**Protein content of the rat heart right atrium (rows 1–286 of 5732)**

Right atrial free-wall tissue from healthy rats was analysed by label-free mass spectrometry after high-pH peptide fractionation. The right atrium collects venous blood returning from the body and contains the sinoatrial node, the heart's natural pacemaker region.

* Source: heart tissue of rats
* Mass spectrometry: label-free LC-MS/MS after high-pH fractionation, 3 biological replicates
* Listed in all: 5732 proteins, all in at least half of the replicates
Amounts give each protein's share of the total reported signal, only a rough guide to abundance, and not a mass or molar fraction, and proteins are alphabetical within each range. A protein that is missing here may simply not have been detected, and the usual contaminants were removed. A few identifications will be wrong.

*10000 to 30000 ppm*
* Aconitate hydratase, mitochondrial (Aco2)
* albumin (Alb)
* ATPase, Ca++ transporting, cardiac muscle, slow twitch 2 (Atp2a2)
* ATP synthase, H+ transporting, mitochondrial F1 complex, beta polypeptide (Atp5b)
* ATP synthase F(1) complex subunit alpha, mitochondrial (Atp5f1a)
* beta-globin (ENSRNOG00000048955)
* hemoglobin, alpha 1 (Hba-a2)
* myosin, heavy chain 6, cardiac muscle, alpha (Myh6)

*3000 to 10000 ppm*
* C3 and PZP-like, alpha-2-macroglobulin domain containing 8 (A1i3)
* Long-chain specific acyl-CoA dehydrogenase, mitochondrial (Acadl)
* Acetyl-CoA acetyltransferase, mitochondrial (Acat1)
* Long-chain-fatty-acid--CoA ligase 1 (Acsl1)
* Actin, alpha cardiac muscle 1 (Actc1)
* AHNAK nucleoprotein (Ahnak)
* aldehyde dehydrogenase 6 family, member A1 (Aldh6a1)
* aldolase A, fructose-bisphosphate (Aldoa)
* annexin A6 (Anxa6)
* ATP synthase peripheral stalk subunit OSCP, mitochondrial (Atp5po)
* complement component 3 (C3)
* creatine kinase, brain (Ckb)
* creatine kinase, muscle (Ckm)
* Alpha-crystallin B chain (Cryab)
* Dihydrolipoyllysine-residue acetyltransferase component of pyruvate dehydrogenase complex, mitochondrial (Dlat)
* Beta-enolase (Eno3)
* Uncharacterized protein (ENSRNOG00000034093)
* electron-transfer-flavoprotein, alpha polypeptide (Etfa)
* glyceraldehyde-3-phosphate dehydrogenase (Gapdh)
* glutamic-oxaloacetic transaminase 1, soluble (Got1)
* glutamic-oxaloacetic transaminase 2, mitochondrial (Got2)
* Trifunctional enzyme subunit alpha, mitochondrial (Hadha)
* hemoglobin, beta (Hbb)
* Hemoglobin subunit beta-2 (Hbb-b1)
* heat shock protein 90 alpha (cytosolic), class B member 1 (Hsp90ab1)
* heat shock protein 5 (Hspa5)
* 60 kDa heat shock protein, mitochondrial (Hspd1)
* isocitrate dehydrogenase 2 (NADP+), mitochondrial (Idh2)
* L-lactate dehydrogenase A chain (Ldha)
* L-lactate dehydrogenase B chain (Ldhb)
* Myoglobin (Mb)
* Malate dehydrogenase, cytoplasmic (Mdh1)
* Malate dehydrogenase, mitochondrial (Mdh2)
* murinoglobulin-2-like (Mug1)
* myosin binding protein C, cardiac (Mybpc3)
* myosin, light chain 7, regulatory (Myl7)
* myomesin 1 (Myom1)
* myomesin 2 (Myom2)
* NADH dehydrogenase (ubiquinone) Fe-S protein 1 (Ndufs1)
* nicotinamide nucleotide transhydrogenase (Nnt)
* 2-oxoglutarate dehydrogenase complex component E1 (Ogdh)
* phosphoglycerate kinase 1 (Pgk1)
* pyruvate kinase, muscle (Pkm)
* phosphorylase, glycogen, muscle (Pygm)
* pregnancy-zone protein (Pzp)
* Ryanodine receptor 2 (Ryr2)
* solute carrier family 25 (mitochondrial carrier (Slc25a4)
* spectrin, alpha, non-erythrocytic 1 (Sptan1)
* sarcalumenin (Srl)
* transferrin (Tf)
* tubulin, beta 4B class IVb (Tubb4b)
* Cytochrome b-c1 complex subunit 2, mitochondrial (Uqcrc2)
* Vinculin (Vcl)

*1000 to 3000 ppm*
* acetyl-CoA acyltransferase 2 (Acaa2)
* acyl-CoA dehydrogenase, very long chain (Acadvl)
* acyl-CoA synthetase short-chain family member 1 (Acss1)
* actinin alpha 2 (Actn2)
* amylo-alpha-1, 6-glucosidase, 4-alpha-glucanotransferase (Agl)
* Alpha-2-HS-glycoprotein (Ahsg)
* adenylate kinase 1 (Ak1)
* aldo-keto reductase family 1, member B1 (aldose reductase) (Akr1b1)
* aldehyde dehydrogenase 2 family (mitochondrial) (Aldh2)
* annexin A2 (Anxa2)
* annexin A5 (Anxa5)
* Apolipoprotein A-I (Apoa1)
* Sodium/potassium-transporting ATPase subunit alpha-1 (Atp1a1)
* Sodium/potassium-transporting ATPase subunit alpha-2 (Atp1a2)
* ATP synthase, H+ transporting, mitochondrial F1 complex, gamma polypeptide 1 (Atp5c1)
* ATP synthase, H+ transporting, mitochondrial Fo complex, subunit d (Atp5h)
* ATP synthase, H+ transporting, mitochondrial Fo complex, subunit F6 (Atp5j)
* ATP synthase peripheral stalk subunit b, mitochondrial (Atp5pb)
* Carbonic anhydrase 1 (Ca1)
* Carbonic anhydrase 2 (Ca2)
* Cullin-associated NEDD8-dissociated protein 1 (Cand1)
* calsequestrin 2 (cardiac muscle) (Casq2)
* Catalase (Cat)
* cofilin 1, non-muscle (Cfl1)
* creatine kinase, mitochondrial 2 (Ckmt2)
* clathrin, heavy chain (Hc) (Cltc)
* clusterin (Clu)
* collagen, type VI, alpha 3 (Col6a3)
* cytochrome c oxidase subunit IV isoform 1 (Cox4i1)
* cytochrome c oxidase, subunit Va (Cox5a)
* Carnitine O-palmitoyltransferase 1, muscle isoform (Cpt1b)
* Cysteine-rich protein 2 (Crip2)
* citrate synthase (Cs)
* cysteine and glycine-rich protein 3 (cardiac LIM protein) (Csrp3)
* TRIMCyp-like (CYCA)
* Cytochrome c, somatic (Cycs)
* 2,4-dienoyl CoA reductase 1, mitochondrial (Decr1)
* desmin (Des)
* dihydrolipoamide dehydrogenase (Dld)
* dihydrolipoamide S-succinyltransferase (E2 component of 2-oxo-glutarate complex) (Dlst)
* Dystrophin (Dmd)
* Dihydropyrimidinase-related protein 2 (Dpysl2)
* dynein cytoplasmic 1 heavy chain 1 (Dync1h1)
* Enoyl-CoA hydratase, mitochondrial (Echs1)
* Elongation factor 1-alpha 1 (Eef1a1)
* eukaryotic translation elongation factor 1 alpha 2 (Eef1a2)
* Elongation factor 2 (Eef2)
* Uncharacterized protein (ENSRNOG00000022637)
* Uncharacterized protein (ENSRNOG00000028543)
* selenium binding protein 1 (ENSRNOG00000047158)
* Electron transfer flavoprotein subunit beta (Etfb)
* electron-transferring-flavoprotein dehydrogenase (Etfdh)
* Fatty acid-binding protein, heart (Fabp3)
* fatty acid binding protein 4, adipocyte (Fabp4)
* Fumarate hydratase, mitochondrial (Fh)
* filamin A, alpha (Flna)
* Filamin-C (Flnc)
* group specific component (Gc)
* glutamate dehydrogenase 1 (Glud1)
* Glucose-6-phosphate isomerase (Gpi)
* Glutathione peroxidase 1 (Gpx1)
* Histone H1.4 (H1-4)
* histone cluster 1, H2bc-like 1 (H2b)
* Hydroxyacyl-coenzyme A dehydrogenase, mitochondrial (Hadh)
* Trifunctional enzyme subunit beta, mitochondrial (Hadhb)
* globin, alpha (Hba-a3)
* histone cluster 1, H4b (Hist1h4b)
* haptoglobin (Hp)
* Hemopexin (Hpx)
* Stress-70 protein, mitochondrial (Hspa9)
* heat shock protein B1 (Hspb1)
* isocitrate dehydrogenase 3 (NAD+) alpha (Idh3a)
* inner membrane protein, mitochondrial (Immt)
* LIM domain binding 3 (Ldb3)
* Galectin-1 (Lgals1)
* lamin A/C (Lmna)
* Serine protease inhibitor (LOC500712)
* Cytochrome c oxidase subunit 2 (Mt-co2)
* Myosin-binding protein H-like (Mybphl)
* myosin, light chain 4 (Myl4)
* nascent polypeptide-associated complex alpha subunit (Naca)
* NADH dehydrogenase (ubiquinone) flavoprotein 1 (Ndufv1)
* Nucleoside diphosphate kinase B (Nme2)
* Natriuretic peptides A (Nppa)
* 3-oxoacid CoA transferase 1 (Oxct1)
* Protein disulfide-isomerase (P4hb)
* peptidylglycine alpha-amidating monooxygenase (Pam)
* parkinson protein 7 (Park7)
* propionyl CoA carboxylase, beta polypeptide (Pccb)
* pyruvate dehydrogenase (lipoamide) alpha 1-like 1 (Pdha1l1)
* pyruvate dehydrogenase (lipoamide) beta (Pdhb)
* protein disulfide isomerase family A, member 3 (Pdia3)
* phosphatidylethanolamine binding protein 1 (Pebp1)
* phosphofructokinase, muscle (Pfkm)
* Phosphoglycerate mutase 1 (Pgam1)
* Phosphoglycerate mutase 2 (Pgam2)
* protein phosphatase 2, regulatory subunit A, alpha (Ppp2r1a)
* Peroxiredoxin-1 (Prdx1)
* peroxiredoxin 2 (Prdx2)
* peroxiredoxin 3 (Prdx3)
* peroxiredoxin 5 (Prdx5)
* peroxiredoxin 6 (Prdx6)
* polymerase I and transcript release factor (Ptrf)
* phosphorylase, glycogen (Pygb)
* succinate dehydrogenase complex, subunit A, flavoprotein (Fp) (Sdha)
* succinate dehydrogenase complex, subunit B, iron sulfur (Ip) (Sdhb)
* serpin peptidase inhibitor, clade A (alpha-1 antiproteinase, antitrypsin), member 1 (Serpina1)
* serine (or cysteine) proteinase inhibitor, clade A, member 3C (Serpina3c)
* serpin peptidase inhibitor, clade C (antithrombin), member 1 (Serpinc1)
* solute carrier family 25 (mitochondrial carrier (Slc25a11)
* solute carrier family 25 (aspartate/glutamate carrier), member 12 (Slc25a12)
* solute carrier family 25 (mitochondrial carrier, phosphate carrier), member 3 (Slc25a3)
* ADP/ATP translocase 2 (Slc25a5)
* solute carrier family 4 (anion exchanger), member 1 (Slc4a1)
* superoxide dismutase 1, soluble (Sod1)
* spectrin, beta, non-erythrocytic 1 (Sptbn1)
* succinate-CoA ligase, ADP-forming, beta subunit (Sucla2)
* succinate-CoA ligase, alpha subunit (Suclg1)
* succinate-CoA ligase, GDP-forming, beta subunit (Suclg2)
* talin 1 (Tln1)
* triosephosphate isomerase-like (Tpi1)
* tropomyosin 1, alpha (Tpm1)
* tubulin, alpha 1A (Tuba1b)
* Tubulin alpha-4A chain (Tuba4a)
* Elongation factor Tu, mitochondrial (Tufm)
* ubiquitin-like modifier activating enzyme 1 (Uba1)
* Cytochrome b-c1 complex subunit 1, mitochondrial (Uqcrc1)
* Cytochrome b-c1 complex subunit Rieske, mitochondrial (Uqcrfs1)
* Transitional endoplasmic reticulum ATPase (Vcp)
* Non-selective voltage-gated ion channel VDAC1 (Vdac1)
* voltage-dependent anion channel 2 (Vdac2)
* vimentin (Vim)
* 14-3-3 protein epsilon (Ywhae)
* tyrosine 3-monooxygenase/tryptophan 5-monooxygenase activation protein, zeta (Ywhaz)

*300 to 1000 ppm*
* acyl-CoA dehydrogenase, C-4 to C-12 straight chain (Acadm)
* acyl-CoA dehydrogenase, C-2 to C-3 short chain (Acads)
* acyl-CoA thioesterase 2 (Acot2)
* Medium-chain acyl-CoA ligase ACSF2, mitochondrial (Acsf2)
* actin, beta (Actb)
* actinin alpha 4 (Actn4)
* afamin (Afm)
* Apoptosis-inducing factor 1, mitochondrial (Aifm1)
* aldehyde dehydrogenase 1 family, member A1 (Aldh1a1)
* aldehyde dehydrogenase 9 family, member A1 (Aldh9a1)
* annexin A1 (Anxa1)
* apolipoprotein A-IV (Apoa4)
* apolipoprotein E (Apoe)
* 5-aminoimidazole-4-carboxamide ribonucleotide formyltransferase/IMP cyclohydrolase (Atic)
* ATP synthase, H+ transporting, mitochondrial Fo complex, subunit E (Atp5i)
* ATP synthase F(0) complex subunit g, mitochondrial (Atp5mg)
* calreticulin (Calr)
* Caveolae-associated protein 2 (Cavin2)
* T-complex protein 1 subunit beta (Cct2)
* T-complex protein 1 subunit gamma (Cct3)
* T-complex protein 1 subunit delta (Cct4)
* cadherin 13 (Cdh13)
* CDGSH iron sulfur domain 1 (Cisd1)
* similar to cytochrome c oxidase, subunit VIb polypeptide 1 (Cox6b1)
* Cytochrome c oxidase subunit 6C-2 (Cox6c2)
* ceruloplasmin (ferroxidase) (Cp)
* carnitine palmitoyltransferase 2 (Cpt2)
* Desmoplakin (Dsp)
* enoyl CoA hydratase 1, peroxisomal (Ech1)
* enoyl-CoA delta isomerase 1 (Eci1)
* EH domain-containing protein 1 (Ehd1)
* EH domain-containing protein 2 (Ehd2)
* EH-domain containing 4 (Ehd4)
* nebulette (ENSRNOG00000000146)
* fibrinogen alpha chain (Fga)
* Fibrinogen beta chain (Fgb)
* four and a half LIM domains 1 (Fhl1)
* glioblastoma amplified sequence (Gbas)
* guanine deaminase (Gda)
* GDP dissociation inhibitor 2 (Gdi2)
* glutathione S-transferase mu 2 (Gstm2)
* hexokinase 1 (Hk1)
* heterogeneous nuclear ribonucleoprotein A2/B1 (Hnrnpa2b1)
* heterogeneous nuclear ribonucleoprotein K (Hnrnpk)
* hypoxanthine phosphoribosyltransferase 1 (Hprt1)
* hydroxysteroid (17-beta) dehydrogenase 10 (Hsd17b10)
* hydroxysteroid dehydrogenase like 2 (Hsdl2)
* heat shock protein 90, alpha (cytosolic), class A member 1 (Hsp90aa1)
* heat shock protein 90, beta, member 1 (Hsp90b1)
* heat shock protein 4 (Hspa4)
* heat shock protein 1 (chaperonin 10) (Hspe1)
* isocitrate dehydrogenase 3 (NAD+) beta (Idh3B)
* inter-alpha-trypsin inhibitor heavy chain family, member 4 (Itih4)
* Isovaleryl-CoA dehydrogenase, mitochondrial (Ivd)
* laminin, alpha 2 (Lama2)
* laminin, beta 1 (Lamb1)
* laminin, gamma 1 (Lamc1)
* leucine-rich pentatricopeptide repeat containing (Lrpprc)
* microtubule-associated protein 4 (Map4)
* methylcrotonoyl-CoA carboxylase 1 (alpha) (Mccc1)
* Methylcrotonoyl-CoA carboxylase beta chain, mitochondrial (Mccc2)
* moesin (Msn)
* Myosin light chain kinase 3 (Mylk3)
* NADH dehydrogenase (ubiquinone) 1 alpha subcomplex, 4 (Ndufa4)
* NADH dehydrogenase (ubiquinone) 1 alpha subcomplex, 6 (B14) (Ndufa6)
* NADH dehydrogenase (ubiquinone) 1 alpha subcomplex, 9 (Ndufa9)
* NADH dehydrogenase [ubiquinone] iron-sulfur protein 2, mitochondrial (Ndufs2)
* NADH dehydrogenase (ubiquinone) Fe-S protein 3 (Ndufs3)
* NADH dehydrogenase [ubiquinone] flavoprotein 2, mitochondrial (Ndufv2)
* aminopeptidase puromycin sensitive (Npepps)
* propionyl CoA carboxylase, alpha polypeptide (Pcca)
* protein disulfide isomerase family A, member 6 (Pdia6)
* PDZ and LIM domain 5 (Pdlim5)
* Profilin-1 (Pfn1)
* phosphoglucomutase 1 (Pgm1)
* Prohibitin 1 (Phb1)
* prohibitin 2 (Phb2)
* plectin (Plec)
* Plasminogen (Plg)
* homolog of zebrafish ES1 (RGD1303003)
* Ubiquitin-ribosomal protein eS31 fusion protein (Rps27a)
* solute carrier family 25 (aspartate/glutamate carrier), member 13 (Slc25a13)
* Superoxide dismutase [Mn], mitochondrial (Sod2)
* spectrin, alpha, erythrocytic 1 (Spta1)
* spectrin, beta, erythrocytic (Sptb)
* talin 2 (Tln2)
* troponin T type 2 (cardiac) (Tnnt2)
* ubiquinol-cytochrome c reductase binding protein (Uqcrb)
* voltage-dependent anion channel 3 (Vdac3)
* 14-3-3 protein gamma (Ywhag)
* tyrosine 3-monooxygenase/tryptophan 5-monooxygenase activation protein, eta (Ywhah)

Myh6 heads the list, with the atrial regulatory light chain Myl7 also near the top. Hemoglobin, albumin, transferrin, complement C3 and other plasma proteins rank highly, consistent with blood in the thin atrial wall.